**Diacylglycerol kinase delta (DGKD) in Homo sapiens [Q16760]**

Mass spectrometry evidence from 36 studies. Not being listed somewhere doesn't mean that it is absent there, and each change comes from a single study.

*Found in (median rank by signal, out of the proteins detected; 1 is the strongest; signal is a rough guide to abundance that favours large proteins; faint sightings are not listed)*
  THP-1 macrophages: no. 2300 of 4000 (2 studies, 600 to 4100)
  THP-1 macrophages (Homo sapiens with Vaccinia virus): no. 3800 of 7200 (1 study)
  cortical organoids: no. 3600 of 6100 (1 study)
  hippocampal graft (Homo sapiens with Mus musculus): no. 4200 of 7600 (1 study)
  mesenchymal stem cells: no. 3900 of 6300 (1 study)
  NALM-6 cells: no. 4600 of 8100 (1 study)
  IMR-90 cells: no. 4700 of 8100 (1 study)
  NB1 cells: no. 4800 of 8300 (2 studies, 3900 to 5700)
  HEK293T cells: no. 4600 of 7600 (1 study)
  HCT116 cells: no. 5200 of 9100 (2 studies, 3500 to 6800)
  RKO cells: no. 4800 of 7300 (1 study)
  A549 cells: no. 5200 of 8400 (2 studies, 3900 to 6500)
  Jurkat cells: no. 5300 of 8400 (2 studies, 4600 to 6100)
  SEM cells: no. 5300 of 8100 (1 study)
  A2780 cells: no. 5000 of 7300 (1 study)
  lymphoma cell lines: no. 5800 of 9100 (1 study)
  D283 Med cells: no. 6400 of 9600 (1 study)
  1321N1 cells: no. 6900 of 11000 (1 study)
  PC-3 cells: no. 6300 of 9000 (1 study)
  SK-MEL-28 cells: no. 7000 of 11000 (1 study)
  HEK293 cells: no. 7100 of 11000 (1 study)
  MDA-MB-468 cells: no. 7400 of 11000 (1 study)

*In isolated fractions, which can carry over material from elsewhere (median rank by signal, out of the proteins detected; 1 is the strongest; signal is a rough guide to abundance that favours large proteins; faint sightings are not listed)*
  C91/PL cells, virions (Homo sapiens with Human T-lymphotropic virus 1): no. 110 of 2100 (1 study)

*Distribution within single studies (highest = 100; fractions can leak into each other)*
  HCC1419 cells 100, BT-20 cells 80, SUM149PT cells 71, MDA-MB-157 cells 62, down to T47D cells 40
  TMD5 cells 100, COG-LL-402h cells 94, MHH-CALL-2 cells 93, LC4-1 cells 70, down to A3 cells 17

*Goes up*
  migrasomes purified from human 786-O renal carcinoma cells; ITM2B knockdown vs control: 1.6x (n=3)
  10-week cortical organoids differentiated from human induced pluripotent stem cells vs human induced pluripotent stem cells (UCLiOO017-A-1 line); cortical organoids (IDMA medium) vs undifferentiated iPSCs: quantified only in IDMA organoid (n=3)
  adipocytes differentiated in culture from stromal vascular fraction cells of human subcutaneous adipose tissue; rosiglitazone vs solvent control: 4.8x (n=7)
  human HCT116 cells with auxin-inducible degron-tagged UPF1; auxin-induced UPF1 depletion (15 h) vs DMSO: 1.6x (n=5)
  human HEK293 wild-type cells; hypoxia (1% O2, 1 week) vs normoxia (21% O2): 1.6x (n=3)
  human HFFF-TERT fibroblasts; MG132 (from 2 h after infection) vs no MG132, in vaccinia virus infection at 12 h: 1.5x (n=3)
  human HT-1080 fibrosarcoma cells; elesclomol with CuCl2 vs vehicle (DMSO): 1.4x (n=3)
  H9 human embryonic stem cells differentiating into induced neurons by NGN2 induction; day 2 vs day 0 of neuronal differentiation: 1.9x (n=2)
  H9 human embryonic stem cells differentiating into induced neurons by NGN2 induction; day 4 vs day 0 of neuronal differentiation: 2.1x (n=2)
  H9 human embryonic stem cells differentiating into induced neurons by NGN2 induction; day 6 vs day 0 of neuronal differentiation: 1.9x (n=2)
  H9 human embryonic stem cells differentiating into induced neurons by NGN2 induction; day 8 vs day 0 of neuronal differentiation: 2.1x (n=2); this study has 2 more such comparisons
  human iPSC-derived cells carrying doxycycline-inducible NGN2, cultured feeder-free; day 7 of neuronal induction vs undifferentiated iPSCs: 2.1x (n=3)
  human iPSC-derived cells carrying doxycycline-inducible NGN2, cultured feeder-free; day 14 of neuronal induction vs undifferentiated iPSCs: 2.3x (n=3)
  human SU-DHL-6 diffuse large B cell lymphoma cells; DOT1L inhibitor plus EZH2 inhibitor vs DMSO: 1.8x (n=4)
  PMA-differentiated human THP-1 macrophages; MVA infection (12 h) vs mock-infected (12 h): 1.4x (n=2)
  PMA-differentiated human THP-1 macrophages; MVA infection with cytosine arabinoside (12 h) vs mock-infected (12 h): 1.4x (n=2)
  human U1 promonocytic cells latently infected with HIV-1; prostratin vs untreated: 1.7x (n=3)
  human U937 promonocytic cells; prostratin vs untreated: 1.7x (n=3)

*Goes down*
  human IMR90 lung fibroblasts; replicative senescent vs proliferative cells: 1.7x (n=4)
  human SH-SY5Y neuroblastoma cells; differentiation for 10 days vs undifferentiated, wild type: 1.7x (n=3)

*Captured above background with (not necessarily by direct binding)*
  PhastID proximity-labeling streptavidin pull-downs from human A549 cells; wild-type KRAS PhastID pull-down vs no-bait control: quantified only in KRAS WT bait (n=3)
  PhastID proximity-labeling streptavidin pull-downs from human A549 cells; KRAS G12C PhastID pull-down vs no-bait control: quantified only in KRAS G12C bait (n=3)
  streptavidin pull-downs of miniTurbo proximity labelling in human Flp-In T-REx 293 cells; LYN-miniTurbo pull-down vs GFP-miniTurbo, both DMSO: 4.8x (n=3)

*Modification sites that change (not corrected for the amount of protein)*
  S693 phosphorylation (Q16760): human HepG2 cells; 10% serum (10 min) vs untreated: 27x higher (n=4)
  S731 phosphorylation (Q16760): human cardiac myocytes (HCM) in culture; 10% serum (10 min) vs untreated: 10x lower (n=4)